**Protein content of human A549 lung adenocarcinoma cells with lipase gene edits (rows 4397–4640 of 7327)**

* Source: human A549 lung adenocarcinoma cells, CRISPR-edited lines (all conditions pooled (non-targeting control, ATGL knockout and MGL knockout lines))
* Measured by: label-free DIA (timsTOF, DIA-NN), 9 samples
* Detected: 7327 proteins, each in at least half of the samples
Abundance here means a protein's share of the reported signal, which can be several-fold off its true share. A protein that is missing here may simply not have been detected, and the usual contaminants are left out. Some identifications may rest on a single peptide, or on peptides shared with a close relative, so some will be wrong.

Mitogen-activated protein kinase 14 (MAPK14): 22 ppm; CUE domain-containing protein 1 (CUEDC1): 22 ppm; Serine/threonine-protein kinase Chk1 (CHEK1): 22 ppm; Kelch-like ECH-associated protein 1 (KEAP1): 22 ppm; Probable E3 ubiquitin-protein ligase IRF2BPL (IRF2BPL): 22 ppm; CDGSH iron-sulfur domain-containing protein 3, mitochondrial (CISD3): 22 ppm; NADH dehydrogenase [ubiquinone] 1 alpha subcomplex subunit 6 (NDUFA6): 22 ppm; Zinc finger protein 574 (ZNF574): 22 ppm; Probable arginine--tRNA ligase, mitochondrial (RARS2): 22 ppm; Mitochondrial import inner membrane translocase subunit Tim8 B (TIMM8B): 22 ppm; Titin (TTN): 22 ppm; Coiled-coil-helix-coiled-coil-helix domain-containing protein 5 (CHCHD5): 22 ppm; RING-type E3 ubiquitin-protein ligase PPIL2 (PPIL2): 22 ppm; Delta(14)-sterol reductase TM7SF2 (TM7SF2): 22 ppm; Activator of basal transcription 1 (ABT1): 22 ppm; Threonine synthase-like 1 (THNSL1): 22 ppm; MAP7 domain-containing protein 3 (MAP7D3): 22 ppm; Alpha-N-acetylgalactosaminidase (NAGA): 22 ppm; Transcription termination factor 1 (TTF1): 22 ppm; Inositol polyphosphate-5-phosphatase A (INPP5A): 22 ppm; Myelin basic protein (MBP): 22 ppm; Cytoplasmic dynein 2 intermediate chain 2 (DYNC2I2): 22 ppm; Phosphoinositide 3-kinase regulatory subunit 4 (PIK3R4): 22 ppm; TBC1 domain family member 24 (TBC1D24): 22 ppm.
HAUS augmin-like complex subunit 1 (HAUS1): 22 ppm; Glycerophosphodiester phosphodiesterase 1 (GDE1): 22 ppm; Ceramide transfer protein (CERT1): 22 ppm; Geranylgeranyl pyrophosphate synthase (GGPS1): 22 ppm; Arf-GAP with coiled-coil, ANK repeat and PH domain-containing protein 2 (ACAP2): 22 ppm; Transgelin (TAGLN): 22 ppm; Alpha-catulin (CTNNAL1): 22 ppm; Actin-related protein 10 (ACTR10): 22 ppm; Thiamine-triphosphatase (THTPA): 22 ppm; Very-long-chain (3R)-3-hydroxyacyl-CoA dehydratase 2 (HACD2): 22 ppm; Non-structural maintenance of chromosomes element 3 homolog (NSMCE3): 22 ppm; mRNA export factor GLE1 (GLE1): 22 ppm; Complement factor I (CFI): 22 ppm; COMM domain-containing protein 1 (COMMD1): 22 ppm; Splicing regulatory glutamine/lysine-rich protein 1 (SREK1): 22 ppm; Exonuclease 3'-5' domain-containing protein 2 (EXD2): 22 ppm; Transmembrane protein 177 (TMEM177): 22 ppm; Axin interactor, dorsalization-associated protein (AIDA): 22 ppm; Ras-related GTP-binding protein C (RRAGC): 22 ppm; tRNA-splicing endonuclease subunit Sen54 (TSEN54): 22 ppm; Peripheral plasma membrane protein CASK (CASK): 22 ppm; Dual specificity protein kinase TTK (TTK): 22 ppm; Formin-binding protein 4 (FNBP4): 22 ppm; Elongator complex protein 4 (ELP4): 21 ppm.
Serine/threonine-protein kinase TAO3 (TAOK3): 21 ppm; Huntingtin-interacting protein K (HYPK): 21 ppm; WAS/WASL-interacting protein family member 1 (WIPF1): 21 ppm; Serine/threonine-protein phosphatase PP1-gamma catalytic subunit (PPP1CC): 21 ppm; Serine/threonine-protein phosphatase 2A 56 kDa regulatory subunit alpha isoform (PPP2R5A): 21 ppm; WD repeat-containing protein 26 (WDR26): 21 ppm; Phosphopantothenoylcysteine decarboxylase (PPCDC): 21 ppm; Ubiquitin carboxyl-terminal hydrolase 40 (USP40): 21 ppm; Activating signal cointegrator 1 complex subunit 1 (ASCC1): 21 ppm; tRNA 2'-phosphotransferase 1 (TRPT1): 21 ppm; Hyaluronan mediated motility receptor (HMMR): 21 ppm; Trafficking protein particle complex subunit 4 (TRAPPC4): 21 ppm; Striatin-interacting protein 1 (STRIP1): 21 ppm; Phosphorylase b kinase regulatory subunit alpha, liver isoform (PHKA2): 21 ppm; Soluble calcium-activated nucleotidase 1 (CANT1): 21 ppm; Galectin-related protein (LGALSL): 21 ppm; Glucose-induced degradation protein 8 homolog (GID8): 21 ppm; Dynactin subunit 5 (DCTN5): 21 ppm; SWI/SNF-related matrix-associated actin-dependent regulator of chromatin subfamily A containing DEAD/H box 1 (SMARCAD1): 21 ppm; Ribosomal biogenesis factor (RBIS): 21 ppm; Beclin-1 (BECN1): 21 ppm; Voltage-dependent calcium channel subunit alpha-2/delta-1 (CACNA2D1): 21 ppm; Ubiquitin-conjugating enzyme E2 variant 3 (UEVLD): 21 ppm; Isoamyl acetate-hydrolyzing esterase 1 homolog (IAH1): 21 ppm.
DNA repair protein XRCC3 (XRCC3): 21 ppm; NADPH-dependent 3-demethoxyubiquinone 3-hydroxylase, mitochondrial (COQ7): 21 ppm; WD repeat-containing protein 13 (WDR13): 21 ppm; Polyisoprenoid diphosphate/phosphate phosphohydrolase PLPP6 (PLPP6): 21 ppm; Transcription initiation factor IIA subunit 2 (GTF2A2): 21 ppm; BSD domain-containing protein 1 (BSDC1): 21 ppm; Zinc finger protein 362 (ZNF362): 21 ppm; Secernin-2 (SCRN2): 21 ppm; WD repeat-containing protein 81 (WDR81): 21 ppm; Prostaglandin F2 receptor negative regulator (PTGFRN): 21 ppm; Telomeric repeat-binding factor 2-interacting protein 1 (TERF2IP): 21 ppm; N-alpha-acetyltransferase 16, NatA auxiliary subunit (NAA16): 21 ppm; BAR/IMD domain-containing adapter protein 2 (BAIAP2): 21 ppm; Large ribosomal subunit protein mL55 (MRPL55): 21 ppm; Ribonuclease P protein subunit p25-like protein (RPP25L): 21 ppm; High affinity cAMP-specific and IBMX-insensitive 3',5'-cyclic phosphodiesterase 8A (PDE8A): 21 ppm; Mediator of RNA polymerase II transcription subunit 29 (MED29): 21 ppm; Polyhomeotic-like protein 3 (PHC3): 21 ppm; Upstream stimulatory factor 1 (USF1): 21 ppm; Bisphosphoglycerate mutase (BPGM): 21 ppm; Coiled-coil domain-containing protein 80 (CCDC80): 21 ppm; Ribosomal protein uL24-like (RPL26L1): 21 ppm; Collagen alpha-1(VII) chain (COL7A1): 21 ppm; Argininosuccinate lyase (ASL): 21 ppm.
Ran-binding protein 6 (RANBP6): 21 ppm; Endonuclease III-like protein 1 (NTHL1): 21 ppm; Origin recognition complex subunit 4 (ORC4): 21 ppm; Serine/threonine-protein kinase Nek7 (NEK7): 21 ppm; FAD-dependent oxidoreductase domain-containing protein 1 (FOXRED1): 21 ppm; WD repeat-containing protein 54 (WDR54): 21 ppm; Gamma-aminobutyric acid receptor subunit alpha-5 (GABRA5): 21 ppm; Serine/threonine-protein kinase RIO1 (RIOK1): 21 ppm; DnaJ homolog subfamily C member 30, mitochondrial (DNAJC30): 21 ppm; Tetratricopeptide repeat protein 38 (TTC38): 21 ppm; Squalene monooxygenase (SQLE): 21 ppm; Sister chromatid cohesion protein DCC1 (DSCC1): 21 ppm; Tsukushi (TSKU): 21 ppm; Alpha-globin transcription factor CP2 (TFCP2): 21 ppm; Non-structural maintenance of chromosomes element 1 homolog (NSMCE1): 21 ppm; Phosphatidylinositol-3,5-bisphosphate 3-phosphatase MTMR3 (MTMR3): 21 ppm; Basement membrane-specific heparan sulfate proteoglycan core protein (HSPG2): 21 ppm; Prolyl endopeptidase-like (PREPL): 21 ppm; Trafficking protein particle complex subunit 2-like protein (TRAPPC2L): 21 ppm; Kin of IRRE-like protein 1 (KIRREL1): 21 ppm; Inhibitor of Bruton tyrosine kinase (IBTK): 21 ppm; Cytospin-A (SPECC1L): 21 ppm; Surfeit locus protein 2 (SURF2): 21 ppm; F-BAR domain only protein 2 (FCHO2): 21 ppm.
Large ribosomal subunit protein bL20m (MRPL20): 21 ppm; Protein NEDD1 (NEDD1): 21 ppm; Tetratricopeptide repeat protein 19, mitochondrial (TTC19): 21 ppm; HIRA-interacting protein 3 (HIRIP3): 21 ppm; Natural resistance-associated macrophage protein 2 (SLC11A2): 21 ppm; Protein YIPF3 (YIPF3): 21 ppm; CTD nuclear envelope phosphatase 1 (CTDNEP1): 21 ppm; Vesicle transport protein USE1 (USE1): 21 ppm; Tetratricopeptide repeat protein 7A (TTC7A): 21 ppm; Golgi-associated plant pathogenesis-related protein 1 (GLIPR2): 21 ppm; Calmodulin-regulated spectrin-associated protein 2 (CAMSAP2): 21 ppm; tRNA (34-2'-O)-methyltransferase regulator WDR6 (WDR6): 21 ppm; Small EDRK-rich factor 2 (SERF2): 21 ppm; G2 and S phase-expressed protein 1 (GTSE1): 21 ppm; Vacuolar protein sorting-associated protein 72 homolog (VPS72): 21 ppm; Serine/threonine-protein kinase 38 (STK38): 21 ppm; Aftiphilin (AFTPH): 21 ppm; Arsenite methyltransferase (AS3MT): 21 ppm; Nuclear receptor subfamily 0 group B member 1 (NR0B1): 21 ppm; TBC1 domain family member 4 (TBC1D4): 21 ppm; Proto-oncogene c-Rel (REL): 21 ppm; B-cell lymphoma/leukemia 10 (BCL10): 21 ppm; Tubulin epsilon and delta complex protein 1 (TEDC1): 21 ppm; Protein polybromo-1 (PBRM1): 21 ppm.
NAD-dependent protein deacetylase sirtuin-3, mitochondrial (SIRT3): 21 ppm; Kinesin-like protein KIF14 (KIF14): 21 ppm; Homogentisate 1,2-dioxygenase (HGD): 21 ppm; Protein phosphatase 1 regulatory subunit 3D (PPP1R3D): 21 ppm; ATP-binding cassette sub-family B member 6 (ABCB6): 21 ppm; Mothers against decapentaplegic homolog 1 (SMAD1): 21 ppm; Inactive hydroxysteroid dehydrogenase-like protein 1 (HSDL1): 21 ppm; EP300-interacting inhibitor of differentiation 2 (EID2): 21 ppm; Nesprin-2 (SYNE2): 21 ppm; Sec1 family domain-containing protein 2 (SCFD2): 21 ppm; Cotranscriptional regulator ARB2A (ARB2A): 21 ppm; Liprin-beta-2 (PPFIBP2): 21 ppm; GPI ethanolamine phosphate transferase 2, catalytic subunit (PIGG): 21 ppm; HEAT repeat-containing protein 5A (HEATR5A): 21 ppm; Ubiquitin carboxyl-terminal hydrolase 13 (USP13): 21 ppm; Splicing factor, suppressor of white-apricot homolog (SFSWAP): 21 ppm; GTP-binding protein 1 (GTPBP1): 21 ppm; Fibronectin type-III domain-containing protein 3A (FNDC3A): 21 ppm; F-box/LRR-repeat protein 6 (FBXL6): 21 ppm; Rho guanine nucleotide exchange factor 18 (ARHGEF18): 21 ppm; Large ribosomal subunit protein bL35m (MRPL35): 21 ppm; CCAAT/enhancer-binding protein beta (CEBPB): 21 ppm; Sorting nexin-11 (SNX11): 21 ppm; Pre-mRNA-processing factor 17 (CDC40): 20 ppm.
Receptor tyrosine-protein kinase erbB-2 (ERBB2): 20 ppm; Rho guanine nucleotide exchange factor 16 (ARHGEF16): 20 ppm; Calcium uptake protein 1, mitochondrial (MICU1): 20 ppm; Ribosomal protein S6 kinase alpha-4 (RPS6KA4): 20 ppm; GPI-anchor transamidase component PIGU (PIGU): 20 ppm; Syntaxin-binding protein 5 (STXBP5): 20 ppm; Transcription factor JunD (JUND): 20 ppm; Guanine nucleotide-binding protein subunit beta-like protein 1 (GNB1L): 20 ppm; Transcription intermediary factor 1-alpha (TRIM24): 20 ppm; Inactive phospholipase C-like protein 2 (PLCL2): 20 ppm; Pleckstrin homology domain-containing family A member 7 (PLEKHA7): 20 ppm; E3 ubiquitin-protein ligase HERC2 (HERC2): 20 ppm; Attractin (ATRN): 20 ppm; Zinc finger C3H1 domain-containing protein (ZFC3H1): 20 ppm; Kinesin-like protein KIF15 (KIF15): 20 ppm; NHS-like protein 3 (NHSL3): 20 ppm; FYVE, RhoGEF and PH domain-containing protein 6 (FGD6): 20 ppm; DNA mismatch repair protein Msh3 (MSH3): 20 ppm; Complement C4-A (C4A): 20 ppm; Oxysterol-binding protein-related protein 9 (OSBPL9): 20 ppm; Glycylpeptide N-tetradecanoyltransferase 2 (NMT2): 20 ppm; Mannose-6-phosphate isomerase (MPI): 20 ppm; Presenilin-associated rhomboid-like protein, mitochondrial (PARL): 20 ppm; Sphingosine-1-phosphate phosphatase 1 (SGPP1): 20 ppm.
Regulator of nonsense transcripts 2 (UPF2): 20 ppm; ADP-ribosylation factor-binding protein GGA1 (GGA1): 20 ppm; Arginine/serine-rich coiled-coil protein 2 (RSRC2): 20 ppm; Bromodomain-containing protein 2 (BRD2): 20 ppm; Phosphatidate phosphatase LPIN1 (LPIN1): 20 ppm; Oxysterol-binding protein-related protein 11 (OSBPL11): 20 ppm; COUP transcription factor 1 (NR2F1/NR2F2): 20 ppm; ER membrane protein complex subunit 10 (EMC10): 20 ppm; Carbohydrate sulfotransferase 2 (CHST2): 20 ppm; F-box only protein 28 (FBXO28): 20 ppm; RNA ligase 1 (RLIG1): 20 ppm; NF-kappa-B-activating protein (NKAP): 20 ppm; Insulin-like growth factor-binding protein 7 (IGFBP7): 20 ppm; Small ribosomal subunit protein uS14m (MRPS14): 20 ppm; Inhibitor of nuclear factor kappa-B kinase subunit beta (IKBKB): 20 ppm; Elongator complex protein 5 (ELP5): 20 ppm; Heat shock protein beta-8 (HSPB8): 20 ppm; Cytochrome c oxidase assembly factor 7 (COA7): 20 ppm; 1-phosphatidylinositol 4,5-bisphosphate phosphodiesterase gamma-1 (PLCG1): 20 ppm; Choline/ethanolamine transporter FLVCR1 (FLVCR1): 20 ppm; Mitofusin-1 (MFN1): 20 ppm; Small integral membrane protein 20 (SMIM20): 20 ppm; Cysteine-rich PDZ-binding protein (CRIPT): 20 ppm; Torsin-1B (TOR1B): 20 ppm.
Small cell adhesion glycoprotein (SMAGP): 20 ppm; Cytoplasmic FMR1-interacting protein 2 (CYFIP2): 20 ppm; Ribose-5-phosphate isomerase (RPIA): 20 ppm; Tripartite motif-containing protein 26 (TRIM26): 20 ppm; Coiled-coil domain-containing protein 50 (CCDC50): 20 ppm; WW domain-binding protein 4 (WBP4): 20 ppm; Cathepsin S (CTSS): 20 ppm; Transcription factor JunB (JUNB): 20 ppm; Zinc finger protein 66 (ZNF66): 20 ppm; Rapamycin-insensitive companion of mTOR (RICTOR): 20 ppm; Glycogen [starch] synthase, muscle (GYS1): 20 ppm; Lysine-specific demethylase PHF2 (PHF2): 20 ppm; Multiple PDZ domain protein (MPDZ): 20 ppm; DNA repair protein RAD51 homolog 3 (RAD51C): 20 ppm; Myotubularin-related protein 9 (MTMR9): 20 ppm; Exostosin-2 (EXT2): 20 ppm; Nicotinamide/nicotinic acid mononucleotide adenylyltransferase 1 (NMNAT1): 20 ppm; G protein-regulated inducer of neurite outgrowth 2 (GPRIN2): 20 ppm; MIF4G domain-containing protein (MIF4GD): 20 ppm; CDGSH iron-sulfur domain-containing protein 1 (CISD1): 20 ppm; Palmitoyltransferase ZDHHC17 (ZDHHC17): 20 ppm; Protein XRP2 (RP2): 20 ppm; SUN domain-containing protein 1 (SUN1): 20 ppm; Dolichyl pyrophosphate Man9GlcNAc2 alpha-1,3-glucosyltransferase (ALG6): 20 ppm.
Cell cycle progression protein 1 (CCPG1): 20 ppm; Protein arginine methyltransferase NDUFAF7, mitochondrial (NDUFAF7): 20 ppm; Nucleolar protein 8 (NOL8): 20 ppm; Phosphatidylinositol 3-kinase regulatory subunit alpha (PIK3R1): 20 ppm.